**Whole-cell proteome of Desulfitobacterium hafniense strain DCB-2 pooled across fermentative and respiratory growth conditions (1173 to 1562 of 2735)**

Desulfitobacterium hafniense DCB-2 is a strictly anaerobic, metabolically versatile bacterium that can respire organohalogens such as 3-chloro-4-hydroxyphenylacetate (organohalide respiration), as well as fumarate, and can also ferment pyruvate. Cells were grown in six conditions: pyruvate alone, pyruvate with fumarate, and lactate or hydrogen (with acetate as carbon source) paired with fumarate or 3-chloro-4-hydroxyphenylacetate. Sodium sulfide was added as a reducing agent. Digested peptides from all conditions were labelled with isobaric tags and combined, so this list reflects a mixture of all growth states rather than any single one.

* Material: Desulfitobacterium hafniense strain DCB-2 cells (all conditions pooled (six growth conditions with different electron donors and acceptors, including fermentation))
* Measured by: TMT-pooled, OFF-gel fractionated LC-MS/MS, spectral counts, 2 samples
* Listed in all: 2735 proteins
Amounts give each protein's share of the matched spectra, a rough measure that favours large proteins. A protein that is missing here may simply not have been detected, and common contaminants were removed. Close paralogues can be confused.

1173. Dhaf_2700 (Uncharacterized protein): 0.023%
1174. Dhaf_0161 (tRNA-dihydrouridine synthase): 0.023%
1175. tal (Probable transaldolase): 0.023%
1176. Dhaf_2246 (ABC transporter related): 0.023%
1177. Dhaf_2201 (DUF917 domain-containing protein): 0.023%
1178. Dhaf_2524 (Transcriptional regulator, MerR family): 0.023%
1179. Dhaf_3163 (Putative zinc-finger domain-containing protein): 0.023%
1180. Dhaf_0154 (NAD-dependent glycerol-3-phosphate dehydrogenase domain protein): 0.023%
1181. Dhaf_3008 (Cob(I)alamin adenosyltransferase): 0.023%
1182. Dhaf_0195 (Cobalamin B12-binding domain protein): 0.023%
1183. khpA (RNA-binding protein KhpA): 0.023%
1184. Dhaf_2078 (Uncharacterized protein): 0.023%
1185. Dhaf_2392 (Diacylglycerol kinase catalytic region): 0.023%
1186. Dhaf_2989 (Phosphoglycerate mutase): 0.023%
1187. Dhaf_1448 (Transposase IS1634 family protein): 0.023%
1188. Dhaf_3201 (Transcriptional regulator, CarD family): 0.023%
1189. Dhaf_2660 (Carbonic anhydrase): 0.023%
1190. coaD (Phosphopantetheine adenylyltransferase): 0.023%
1191. truA (tRNA pseudouridine synthase A): 0.023%
1192. Dhaf_0867 (DUF1232 domain-containing protein): 0.023%
1193. queC (7-cyano-7-deazaguanine synthase): 0.023%
1194. murI (Glutamate racemase): 0.023%
1195. Dhaf_2538 (Fumarate reductase/succinate dehydrogenase flavoprotein domain protein): 0.023%
1196. Dhaf_3740 (UPF0102 protein Dhaf_3740): 0.023%
1197. Dhaf_4467 (dTDP-4-dehydrorhamnose reductase): 0.023%
1198. argR (Arginine repressor): 0.023%
1199. ispE (4-diphosphocytidyl-2-C-methyl-D-erythritol kinase): 0.023%
1200. Dhaf_2903 (RNA binding S1 domain protein): 0.023%
1201. Dhaf_4714 (Protein-export membrane protein SecG): 0.023%
1202. Dhaf_4291 (GatB/YqeY domain-containing protein): 0.023%
1203. Dhaf_2937 (Arsenate reductase and related): 0.023%
1204. Dhaf_2932 (Uroporphyrinogen decarboxylase (URO-D) domain-containing protein): 0.023%
1205. Dhaf_0724 (Trigger factor domain protein): 0.023%
1206. Dhaf_0340 (ABC transporter related): 0.023%
1207. Dhaf_1962 (Transcriptional regulator, MerR family): 0.023%
1208. Dhaf_1274 (Nickel import system ATP-binding protein NikD): 0.023%
1209. Dhaf_2252 (DUF169 domain-containing protein): 0.023%
1210. Dhaf_1246 (Pyruvate formate-lyase): 0.023%
1211. Dhaf_3101 (Stage V sporulation protein S): 0.023%
1212. Dhaf_3307 (Serine protease): 0.022%
1213. Dhaf_3128 (Transcriptional regulator, XRE family): 0.022%
1214. Dhaf_2627 (Extracellular solute-binding protein family 1): 0.022%
1215. Dhaf_2181 (Aldehyde dehydrogenase): 0.022%
1216. Dhaf_1135 (Beta-lactamase domain protein): 0.022%
1217. Dhaf_3890 (PurM-like N-terminal domain-containing protein): 0.022%
1218. Dhaf_0183 (Hemerythrin-like metal-binding protein): 0.022%
1219. Dhaf_4413 (GntR domain protein): 0.022%
1220. Dhaf_4261 (ABC transporter related): 0.022%
1221. Dhaf_4634 (Sulfoacetaldehyde acetyltransferase): 0.022%
1222. Dhaf_1383 (Cystathionine gamma-synthase): 0.022%
1223. Dhaf_2509 (PAS modulated sigma54 specific transcriptional regulator, Fis family): 0.022%
1224. Dhaf_4201 (Peptidase M28): 0.022%
1225. Dhaf_0240 (GCN5-related N-acetyltransferase): 0.022%
1226. Dhaf_3382 (PDZ domain-containing protein): 0.022%
1227. Dhaf_3829 (ATPase): 0.022%
1228. Dhaf_4022 (Pseudouridine synthase): 0.022%
1229. Dhaf_4049 (histidine kinase): 0.022%
1230. fliW (Flagellar assembly factor FliW): 0.022%
1231. Dhaf_0755 (Arginase): 0.022%
1232. Dhaf_4917 (Tetratricopeptide TPR_2 repeat protein): 0.022%
1233. Dhaf_3249 (Periplasmic binding protein): 0.022%
1234. Dhaf_3301 (Antitoxin): 0.022%
1235. Dhaf_4750 (ABC transporter related): 0.022%
1236. Dhaf_4683 (Cupin 2 conserved barrel domain protein): 0.022%
1237. rimM (Ribosome maturation factor RimM): 0.022%
1238. Dhaf_4056 (Prevent-host-death family protein): 0.022%
1239. Dhaf_2766 (Peptidase M42 family protein): 0.022%
1240. Dhaf_4207 (Citryl-CoA lyase): 0.022%
1241. Dhaf_1128 (Cupin 2 conserved barrel domain protein): 0.022%
1242. Dhaf_4167 (Flagellin): 0.022%
1243. Dhaf_2861 (Electron transfer flavoprotein alpha/beta-subunit): 0.022%
1244. purE (N5-carboxyaminoimidazole ribonucleotide mutase): 0.022%
1245. Dhaf_1971 (Tricarboxylic transport membrane protein): 0.022%
1246. Dhaf_3031 (Uncharacterized protein): 0.022%
1247. Dhaf_4444 (Uncharacterized protein): 0.022%
1248. Dhaf_4352 (UPF0758 protein Dhaf_4352): 0.022%
1249. Dhaf_4394 (4Fe-4S ferredoxin iron-sulfur binding domain-containing protein): 0.022%
1250. Dhaf_4566 (FAD-dependent pyridine nucleotide-disulphide oxidoreductase): 0.022%
1251. Dhaf_3823 (Nudix hydrolase domain-containing protein): 0.022%
1252. Dhaf_1916 (Cobalamin synthesis protein P47K): 0.021%
1253. Dhaf_2838 (RNA polymerase, sigma-24 subunit, ECF subfamily): 0.021%
1254. Dhaf_1042 (ABC transporter related): 0.021%
1255. cheD (Probable chemoreceptor glutamine deamidase CheD): 0.021%
1256. Dhaf_4574 (Transcriptional regulator, CdaR): 0.021%
1257. Dhaf_2210 (Transcriptional regulator, AraC family): 0.021%
1258. Dhaf_3878 (Vitamin B12 dependent methionine synthase activation region): 0.021%
1259. Dhaf_3951 (Restriction modification system DNA specificity domain protein): 0.021%
1260. Dhaf_4656 (Pentapeptide repeat protein): 0.021%
1261. Dhaf_0567 (Diguanylate cyclase): 0.021%
1262. Dhaf_4085 (Metal dependent phosphohydrolase): 0.021%
1263. Dhaf_3766 (Probable 6-oxopurine nucleoside phosphorylase): 0.021%
1264. gmk (Guanylate kinase): 0.021%
1265. Dhaf_4187 (Glucose-1-phosphate cytidylyltransferase): 0.021%
1266. Dhaf_1199 (C_GCAxxG_C_C family protein): 0.021%
1267. Dhaf_2982 (Ferric uptake regulator, Fur family): 0.021%
1268. Dhaf_1987 (DnaA N-terminal domain-containing protein): 0.021%
1269. Dhaf_0416 (Ribosomal protein L7AE family protein): 0.021%
1270. Dhaf_3340 (CBS domain containing protein): 0.021%
1271. Dhaf_2115 (Secretion protein HlyD family protein): 0.021%
1272. nrdR (Transcriptional repressor NrdR): 0.021%
1273. Dhaf_3470 (4Fe-4S ferredoxin iron-sulfur binding domain protein): 0.021%
1274. gatC (Aspartyl/glutamyl-tRNA(Asn/Gln) amidotransferase subunit C): 0.021%
1275. Dhaf_0365 (HTH-type transcriptional regulatory protein TyrR): 0.021%
1276. Dhaf_2656 (Transcriptional regulator, TetR family): 0.021%
1277. Dhaf_2648 (Molybdopterin oxidoreductase): 0.021%
1278. Dhaf_1122 (Methyl-accepting chemotaxis sensory transducer): 0.021%
1279. Dhaf_3661 (Dipicolinic acid synthetase, B subunit): 0.021%
1280. Dhaf_4815 (Tail fiber protein): 0.021%
1281. Dhaf_3261 (LUD domain-containing protein): 0.021%
1282. Dhaf_4406 (Transcriptional regulator, MarR family): 0.021%
1283. Dhaf_1395 (5-formyltetrahydrofolate cyclo-ligase): 0.021%
1284. Dhaf_3113 (Arsenite methyltransferase): 0.021%
1285. Dhaf_0297 (Transcriptional regulator, GntR family): 0.021%
1286. Dhaf_1253 (histidine kinase): 0.021%
1287. Dhaf_4740 (Peptidase M23): 0.021%
1288. Dhaf_1232 (Phosphonate ABC transporter, periplasmic phosphonate-binding protein): 0.021%
1289. Dhaf_1482 (Major facilitator superfamily MFS_1): 0.02%
1290. Dhaf_2666 (TraB family protein): 0.02%
1291. Dhaf_4237 (FAD dependent oxidoreductase): 0.02%
1292. Dhaf_2036 (Serine/threonine protein kinase): 0.02%
1293. Dhaf_2929 (Cobalamin B12-binding domain protein): 0.02%
1294. Dhaf_3159 (Uncharacterized protein): 0.02%
1295. Dhaf_2941 (Amidohydrolase): 0.02%
1296. Dhaf_4845 (RNAP delta factor): 0.02%
1297. Dhaf_2034 (TIGR02678 family protein): 0.02%
1298. Dhaf_4398 (CoA-substrate-specific enzyme activase): 0.02%
1299. Dhaf_3641 (Aliphatic sulfonates family ABC transporter, periplsmic ligand-binding protein): 0.02%
1300. Dhaf_2753 (Uncharacterized protein): 0.02%
1301. Dhaf_2307 (Dockerin type 1): 0.02%
1302. Dhaf_1145 (Transcriptional regulator, BadM/Rrf2 family): 0.02%
1303. Dhaf_0455 (Binding-protein-dependent transport systems inner membrane component): 0.02%
1304. Dhaf_1605 (Cobalamin B12-binding domain protein): 0.02%
1305. Dhaf_3848 (FHA domain containing protein): 0.02%
1306. secE (Protein translocase subunit SecE): 0.02%
1307. Dhaf_2031 (AAA ATPase): 0.02%
1308. Dhaf_4131 (Type IV pilus assembly PilZ): 0.02%
1309. Dhaf_1946 (Inner-membrane translocator): 0.02%
1310. Dhaf_4633 (TRAP dicarboxylate transporter, DctP subunit): 0.02%
1311. Dhaf_1979 (Fumarylacetoacetate (FAA) hydrolase): 0.02%
1312. Dhaf_4730 (Cof-like hydrolase): 0.02%
1313. menC (o-succinylbenzoate synthase): 0.02%
1314. Dhaf_3245 (GCN5-related N-acetyltransferase): 0.02%
1315. Dhaf_3602 (PhoH family protein): 0.02%
1316. Dhaf_4722 (Nucleotide-binding protein Dhaf_4722): 0.02%
1317. Dhaf_2405 (Putative tRNA (cytidine(34)-2'-O)-methyltransferase): 0.02%
1318. Dhaf_2999 (ABC transporter related): 0.02%
1319. Dhaf_4536 (NADH:flavin oxidoreductase/NADH oxidase): 0.02%
1320. Dhaf_2550 (Extracellular solute-binding protein family 5): 0.02%
1321. Dhaf_4528 (4Fe-4S ferredoxin-type domain-containing protein): 0.02%
1322. trpA (Tryptophan synthase alpha chain): 0.02%
1323. Dhaf_3886 (Cobalamin B12-binding domain protein): 0.02%
1324. hisA (1-(5-phosphoribosyl)-5-[(5-phosphoribosylamino)methylideneamino] imidazole-4-carboxamide isomerase): 0.02%
1325. Dhaf_0997 (Uncharacterized protein): 0.02%
1326. hisC (Histidinol-phosphate aminotransferase): 0.02%
1327. Dhaf_1622 (Pyruvate phosphate dikinase PEP/pyruvate-binding): 0.02%
1328. Dhaf_2824 (Transcriptional regulator, MerR family): 0.02%
1329. Dhaf_4544 (Diguanylate cyclase/phosphodiesterase with PAS/PAC sensor(S)): 0.02%
1330. Dhaf_3130 (tRNA 2-selenouridine synthase): 0.02%
1331. Dhaf_4269 (Formate dehydrogenase, gamma subunit): 0.02%
1332. Dhaf_2180 (Iron-containing alcohol dehydrogenase): 0.02%
1333. def (Peptide deformylase): 0.019%
1334. Dhaf_3721 (DUF3786 domain-containing protein): 0.019%
1335. Dhaf_2033 (TIGR02677 family protein): 0.019%
1336. Dhaf_4125 (Flagellar hook capping protein): 0.019%
1337. Dhaf_0628 (Uncharacterized protein): 0.019%
1338. Dhaf_4474 (Glycosyl transferase family 2): 0.019%
1339. Dhaf_1113 (Zinc-finger domain-containing protein): 0.019%
1340. Dhaf_1087 (Uncharacterized protein): 0.019%
1341. Dhaf_3069 (Putative ComF operon protein): 0.019%
1342. Dhaf_1085 (ABC transporter related): 0.019%
1343. Dhaf_2407 (UPF0173 metal-dependent hydrolase Dhaf_2407): 0.019%
1344. Dhaf_2205 (B3/4 domain protein): 0.019%
1345. Dhaf_4127 (RNA polymerase, sigma 28 subunit, FliA/WhiG): 0.019%
1346. Dhaf_3738 (histidine kinase): 0.019%
1347. Dhaf_3732 (Uncharacterized protein): 0.019%
1348. Dhaf_2930 (Transcriptional regulator, GntR family): 0.019%
1349. fdhD (Sulfur carrier protein FdhD): 0.019%
1350. Dhaf_4803 (Phage-like element pbsx protein XkdK): 0.019%
1351. Dhaf_2464 (Metal dependent phosphohydrolase): 0.019%
1352. Dhaf_4050 (Stage 0 sporulation protein A homolog): 0.019%
1353. Dhaf_4171 (dTDP-4-dehydrorhamnose 3,5-epimerase): 0.019%
1354. Dhaf_0173 (Na/Pi-cotransporter II-related protein): 0.019%
1355. Dhaf_4030 (HI0933 family protein): 0.019%
1356. Dhaf_1963 (Helicase): 0.019%
1357. Dhaf_2320 (Methylated DNA-protein cysteine methyltransferase): 0.019%
1358. Dhaf_3953 (Restriction modification system DNA specificity domain protein): 0.019%
1359. Dhaf_3411 (Pseudouridine synthase): 0.019%
1360. Dhaf_3756 (tRNA (guanine-N(1)-)-methyltransferase C-terminal domain-containing protein): 0.019%
1361. nuoN (NADH-quinone oxidoreductase subunit N): 0.019%
1362. Dhaf_3909 (Putative Se/S carrier protein-like domain-containing protein): 0.019%
1363. Dhaf_2283 (Alkyl hydroperoxide reductase/ Thiol specific antioxidant/ Mal allergen): 0.019%
1364. Dhaf_3918 (RQC domain-containing protein): 0.019%
1365. Dhaf_3862 (Alkylhydroperoxidase like protein, AhpD family): 0.019%
1366. Dhaf_1230 (Stage 0 sporulation protein A homolog): 0.019%
1367. Dhaf_2347 (Transcriptional regulator, CdaR): 0.019%
1368. Dhaf_0839 (Homocysteine S-methyltransferase): 0.019%
1369. Dhaf_0794 (Ornithine carbamoyltransferase): 0.019%
1370. Dhaf_4548 (ABC transporter related): 0.019%
1371. Dhaf_3558 (Peptidase U32): 0.019%
1372. Dhaf_3849 (FHA domain containing protein): 0.019%
1373. Dhaf_4549 (Polar amino acid ABC transporter, inner membrane subunit): 0.019%
1374. Dhaf_4176 (Glycosyl transferase group 1): 0.019%
1375. Dhaf_1512 (Uncharacterized protein): 0.019%
1376. Dhaf_0883 (FAD-dependent pyridine nucleotide-disulphide oxidoreductase): 0.019%
1377. Dhaf_4866 (Transcriptional regulator, LysR family): 0.019%
1378. Dhaf_3883 (Dihydropteroate synthase DHPS): 0.019%
1379. Dhaf_2216 (Uncharacterized protein): 0.019%
1380. Dhaf_1826 (Transcriptional regulator, LysR family): 0.019%
1381. Dhaf_4306 (Heme chaperone HemW): 0.019%
1382. Dhaf_3836 (L-serine deaminase): 0.019%
1383. Dhaf_3400 (Carboxymuconolactone decarboxylase): 0.018%
1384. Dhaf_0261 (Sulfur relay protein, TusE/DsrC/DsvC family): 0.018%
1385. Dhaf_2740 (Hydrogenase maturation protease): 0.018%
1386. Dhaf_1690 (Antitoxin): 0.018%
1387. Dhaf_1071 (DUF1858 domain-containing protein): 0.018%
1388. Dhaf_0194 (Transcriptional regulator, GntR family): 0.018%
1389. smpB (SsrA-binding protein): 0.018%
1390. Dhaf_1978 (Dihydrodipicolinate synthetase): 0.018%
1391. Dhaf_0047 (Permease): 0.018%
1392. Dhaf_4076 (DUF1858 domain-containing protein): 0.018%
1393. Dhaf_4674 (Stage 0 sporulation protein A homolog): 0.018%
1394. Dhaf_3033 (Uncharacterized protein): 0.018%
1395. Dhaf_0773 (Succinate dehydrogenase): 0.018%
1396. Dhaf_3259 (Cysteine-rich domain-containing protein): 0.018%
1397. cas1 (CRISPR-associated endonuclease Cas1): 0.018%
1398. Dhaf_0377 (Uncharacterized protein): 0.018%
1399. Dhaf_2992 (Formylmethanofuran dehydrogenase subunit E region): 0.018%
1400. Dhaf_2634 (Aldehyde Dehydrogenase): 0.018%
1401. Dhaf_1190 (Arsenical resistance operon trans-acting repressor ArsD): 0.018%
1402. Dhaf_3165 (2-dehydropantoate 2-reductase): 0.018%
1403. rplT (Large ribosomal subunit protein bL20): 0.018%
1404. Dhaf_3060 (VanW family protein): 0.018%
1405. Dhaf_2542 (Adenylate cyclase): 0.018%
1406. Dhaf_2771 (Peptidoglycan glycosyltransferase): 0.018%
1407. Dhaf_1808 (YcdC): 0.018%
1408. trpD (Anthranilate phosphoribosyltransferase): 0.018%
1409. Dhaf_3409 (Uncharacterized protein): 0.018%
1410. rlmN (Probable dual-specificity RNA methyltransferase RlmN): 0.018%
1411. Dhaf_4824 (CMP/dCMP deaminase zinc-binding): 0.018%
1412. rnhB (Ribonuclease HII): 0.018%
1413. Dhaf_2829 (Inner-membrane translocator): 0.018%
1414. Dhaf_4174 (Methyltransferase FkbM family): 0.018%
1415. Dhaf_1549 (Glucosamine-6-phosphate deaminase): 0.018%
1416. Dhaf_1326 (HTH-type transcriptional regulatory protein TyrR): 0.018%
1417. proB (Glutamate 5-kinase): 0.018%
1418. Dhaf_3616 (Acetolactate synthase small subunit): 0.018%
1419. Dhaf_3554 (Type II secretion system protein): 0.018%
1420. Dhaf_2285 (histidine kinase): 0.018%
1421. Dhaf_1335 (Radical SAM core domain-containing protein): 0.018%
1422. argD (Acetylornithine aminotransferase): 0.018%
1423. Dhaf_4555 (NMT1/THI5 like domain protein): 0.018%
1424. Dhaf_0345 (ABC transporter related): 0.018%
1425. Dhaf_2245 (ABC transporter related): 0.018%
1426. Dhaf_0025 (FMN-binding domain protein): 0.018%
1427. Dhaf_3100 (Membrane dipeptidase): 0.018%
1428. Dhaf_4075 (Methyl-accepting chemotaxis sensory transducer): 0.018%
1429. Dhaf_2385 (DegV family protein): 0.018%
1430. Dhaf_2504 (Putative amidase domain-containing protein): 0.018%
1431. Dhaf_1308 (GHMP kinase): 0.018%
1432. Dhaf_4316 (DNA polymerase III subunit delta): 0.018%
1433. Dhaf_1801 (Transcriptional regulator, PucR family): 0.018%
1434. Dhaf_0101 (Metal-sensitive transcriptional repressor): 0.018%
1435. Dhaf_3932 (CRISPR-associated exonuclease Cas4): 0.017%
1436. Dhaf_3710 (Uncharacterized protein): 0.017%
1437. Dhaf_2108 (Phosphohistidine phosphatase, SixA): 0.017%
1438. Dhaf_4507 (Uncharacterized protein): 0.017%
1439. Dhaf_3399 (HI0933 family protein): 0.017%
1440. Dhaf_2005 (Zinc finger SWIM domain protein): 0.017%
1441. Dhaf_3229 (histidine kinase): 0.017%
1442. Dhaf_0869 (Diacylglycerol kinase catalytic region): 0.017%
1443. Dhaf_4625 (histidine kinase): 0.017%
1444. Dhaf_4497 (Polysaccharide biosynthesis protein): 0.017%
1445. Dhaf_3302 (Uncharacterized protein): 0.017%
1446. Dhaf_2424 (Signal transduction histidine kinase regulating citrate/malate metabolism): 0.017%
1447. Dhaf_1583 (RNA methyltransferase, TrmA family): 0.017%
1448. Dhaf_4653 (Uncharacterized protein): 0.017%
1449. Dhaf_4954 (Sporulation initiation inhibitor protein Soj): 0.017%
1450. Dhaf_2762 (Transcriptional regulator, Crp/Fnr family): 0.017%
1451. Dhaf_3681 (Prokaryotic membrane lipoprotein lipid attachment site profile): 0.017%
1452. Dhaf_2686 (GCN5-related N-acetyltransferase): 0.017%
1453. Dhaf_1221 (Redox-active disulfide protein 2): 0.017%
1454. menA (1,4-dihydroxy-2-naphthoate octaprenyltransferase): 0.017%
1455. Dhaf_0696 (Reductive dehalogenase): 0.017%
1456. Dhaf_0707 (D-lactate dehydrogenase (cytochrome)): 0.017%
1457. Dhaf_1089 (Glycoside hydrolase family 3 domain protein): 0.017%
1458. Dhaf_3125 (Uncharacterized protein): 0.017%
1459. Dhaf_3705 (Isoprenyl transferase): 0.017%
1460. Dhaf_1367 (Stage 0 sporulation protein A homolog): 0.017%
1461. Dhaf_3606 (Coproporphyrinogen dehydrogenase): 0.017%
1462. Dhaf_2257 (Inner-membrane translocator): 0.017%
1463. ppk (Polyphosphate kinase): 0.017%
1464. Dhaf_4499 (Glycosyl transferase group 1): 0.017%
1465. Dhaf_0353 (Helix-turn-helix domain-containing protein): 0.017%
1466. Dhaf_4096 (GTP-binding protein): 0.017%
1467. Dhaf_2785 (IstB domain protein ATP-binding protein): 0.017%
1468. Dhaf_1079 (threonine ammonia-lyase): 0.017%
1469. Dhaf_4577 (DUF1015 domain-containing protein): 0.017%
1470. Dhaf_4163 (HEPN domain protein): 0.017%
1471. Dhaf_2647 (Short-chain dehydrogenase/reductase SDR): 0.017%
1472. Dhaf_0331 (Extracellular solute-binding protein family 5): 0.017%
1473. Dhaf_1904 (Molydopterin dinucleotide-binding region): 0.017%
1474. Dhaf_4270 (4Fe-4S ferredoxin iron-sulfur binding domain protein): 0.017%
1475. Dhaf_1956 (Molybdopterin oxidoreductase): 0.017%
1476. Dhaf_4081 (VWA containing CoxE family protein): 0.017%
1477. Dhaf_0228 (Metalloenzyme domain protein): 0.017%
1478. Dhaf_1616 (Putative transcriptional regulator, ArsR family): 0.017%
1479. Dhaf_0490 (ABC transporter permease): 0.017%
1480. Dhaf_3937 (CRISPR-associated protein Cas5): 0.017%
1481. Dhaf_2125 (Uroporphyrinogen-III decarboxylase-like protein): 0.017%
1482. Dhaf_0742 (Uncharacterized protein): 0.017%
1483. Dhaf_4933 (MazG-like family): 0.017%
1484. Dhaf_3726 (Copper ion binding protein): 0.017%
1485. Dhaf_3213 (HesB/YadR/YfhF-family protein): 0.017%
1486. Dhaf_4265 (Periplasmic binding protein): 0.017%
1487. Dhaf_3077 (TPM domain-containing protein): 0.017%
1488. Dhaf_2900 (Uncharacterized protein): 0.017%
1489. Dhaf_0063 (Initiation-control protein YabA): 0.017%
1490. Dhaf_4525 (DUF445 domain-containing protein): 0.016%
1491. Dhaf_4738 (Putative GTP-binding protein): 0.016%
1492. Dhaf_2625 (Ketose-bisphosphate aldolase): 0.016%
1493. Dhaf_1561 (Stage 0 sporulation protein A homolog): 0.016%
1494. ispF (2-C-methyl-D-erythritol 2,4-cyclodiphosphate synthase): 0.016%
1495. Dhaf_1107 (Cobalamin B12-binding domain protein): 0.016%
1496. Dhaf_1368 (UBA/THIF-type NAD/FAD binding protein): 0.016%
1497. Dhaf_3585 (Transcriptional regulator): 0.016%
1498. Dhaf_3271 (Hydrogenase (NiFe) small subunit HydA): 0.016%
1499. Dhaf_3915 (P-type Ca(2+) transporter): 0.016%
1500. Dhaf_3071 (Transcriptional regulator, Crp/Fnr family): 0.016%
1501. rpsZ (Small ribosomal subunit protein uS14): 0.016%
1502. Dhaf_4669 (Uncharacterized protein): 0.016%
1503. Dhaf_4140 (Stage 0 sporulation protein A homolog): 0.016%
1504. Dhaf_2820 (Glyoxylate/hydroxypyruvate reductase B): 0.016%
1505. Dhaf_1301 (Precorrin-6x reductase): 0.016%
1506. Dhaf_4276 (Cytidine deaminase): 0.016%
1507. ruvB (Holliday junction branch migration complex subunit RuvB): 0.016%
1508. tmk (Thymidylate kinase): 0.016%
1509. ispD (2-C-methyl-D-erythritol 4-phosphate cytidylyltransferase): 0.016%
1510. Dhaf_4284 (NADH dehydrogenase (Ubiquinone) 30 kDa subunit): 0.016%
1511. proC (Pyrroline-5-carboxylate reductase): 0.016%
1512. Dhaf_2393 (Polynucleotide adenylyltransferase region): 0.016%
1513. Dhaf_3376 (Metallophosphoesterase): 0.016%
1514. Dhaf_3487 (Hemolysin A): 0.016%
1515. Dhaf_1867 (PAS modulated sigma54 specific transcriptional regulator, Fis family): 0.016%
1516. thyX (Flavin-dependent thymidylate synthase): 0.016%
1517. Dhaf_1205 (Stage 0 sporulation protein A homolog): 0.016%
1518. Dhaf_4083 (UPF0342 protein Dhaf_4083): 0.016%
1519. Dhaf_3153 (Molybdopterin oxidoreductase): 0.016%
1520. Dhaf_4426 (MazG nucleotide pyrophosphohydrolase): 0.016%
1521. Dhaf_4100 (Cell envelope-related transcriptional attenuator): 0.016%
1522. Dhaf_1046 (Pyruvate phosphate dikinase PEP/pyruvate-binding): 0.016%
1523. serC (Phosphoserine aminotransferase): 0.016%
1524. Dhaf_0043 (ABC transporter related): 0.016%
1525. Dhaf_1658 (Urocanate reductase): 0.016%
1526. Dhaf_1695 (Heat shock protein Hsp20): 0.016%
1527. Dhaf_0133 (Transcriptional regulator, AbrB family): 0.016%
1528. Dhaf_3768 (Flavocytochrome c): 0.016%
1529. Dhaf_3597 (DUF4179 domain-containing protein): 0.016%
1530. Dhaf_1793 (TRAP dicarboxylate transporter-DctP subunit): 0.016%
1531. Dhaf_4806 (XkdN-like protein): 0.016%
1532. Dhaf_0545 (Transcriptional regulator, CdaR): 0.016%
1533. Dhaf_4321 (Cobalamin B12-binding domain protein): 0.016%
1534. Dhaf_3879 (Ferredoxin): 0.016%
1535. Dhaf_2383 (GCN5-related N-acetyltransferase): 0.016%
1536. Dhaf_2151 (SHOCT domain-containing protein): 0.016%
1537. Dhaf_0100 (Stage 0 sporulation protein A homolog): 0.016%
1538. Dhaf_4488 (Filamentation induced by cAMP protein Fic): 0.016%
1539. Dhaf_1006 (histidine kinase): 0.016%
1540. Dhaf_2322 (DUF1905 domain-containing protein): 0.016%
1541. Dhaf_2898 (Uncharacterized protein): 0.016%
1542. rpsT (Small ribosomal subunit protein bS20): 0.016%
1543. Dhaf_3632 (DUF3842 family protein): 0.016%
1544. Dhaf_2546 (3'-phosphate/5'-hydroxy nucleic acid ligase): 0.016%
1545. Dhaf_3745 (NADH-quinone oxidoreductase subunit J): 0.016%
1546. Dhaf_1574 (DEAD/H associated domain protein): 0.016%
1547. Dhaf_4626 (Stage 0 sporulation protein A homolog): 0.016%
1548. Dhaf_1269 (DUF3786 domain-containing protein): 0.016%
1549. Dhaf_0241 (Thioredoxin domain protein): 0.016%
1550. Dhaf_2318 (Methionine synthase): 0.016%
1551. Dhaf_2893 (Aldo/keto reductase): 0.015%
1552. Dhaf_0102 (Uncharacterized protein): 0.015%
1553. Dhaf_1034 (Transcriptional regulator, XRE family): 0.015%
1554. Dhaf_1694 (ABC3 transporter permease C-terminal domain-containing protein): 0.015%
1555. Dhaf_1284 (Circadian input-output histidine kinase CikA): 0.015%
1556. Dhaf_1002 (Putative restriction endonuclease domain-containing protein): 0.015%
1557. Dhaf_0625 (Type I phosphodiesterase/nucleotide pyrophosphatase): 0.015%
1558. Dhaf_4160 (Putative cell wall binding repeat 2-containing protein): 0.015%
1559. Dhaf_3102 (Metallophosphoesterase): 0.015%
1560. Dhaf_0620 (Transcriptional regulator, LysR family): 0.015%
1561. Dhaf_1201 (Arsenite methyltransferase): 0.015%
1562. Dhaf_3445 (Addiction module antitoxin, RelB/DinJ family): 0.015%